## Bos taurus GRHPR, Glyoxylate and hydroxypyruvate reductase [F1MB84]

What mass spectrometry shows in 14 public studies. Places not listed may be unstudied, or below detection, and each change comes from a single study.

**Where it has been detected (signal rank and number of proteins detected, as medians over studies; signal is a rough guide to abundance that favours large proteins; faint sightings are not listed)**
- kidney	no. 390 of 5200 (1 study)
- oocytes	no. 210 of 700 (2 studies, 200 to 230)
- embryo	no. 410 of 1700 (1 study)
- 8-12 cell embryo	no. 400 of 1600 (1 study)
- 4-6 cell embryo	no. 610 of 1600 (1 study)
- blastocyst	no. 770 of 2200 (2 studies, 620 to 920)
- submandibular gland	no. 1100 of 3100 (1 study)
- MDBK cells (Bos taurus with Caprine alphaherpesvirus 1)	no. 1600 of 3100 (1 study)
- MDBK cells	no. 1600 of 3100 (1 study)
- myoblasts	no. 2100 of 4800 (1 study)
- sperm	no. 1500 of 2500 (1 study)
- anterior pituitary	no. 2300 of 3800 (1 study)
- testis	no. 2500 of 4400 (1 study)
- granulosa cells	no. 2600 of 4100 (1 study)
- arcuate nucleus	no. 2700 of 4300 (1 study)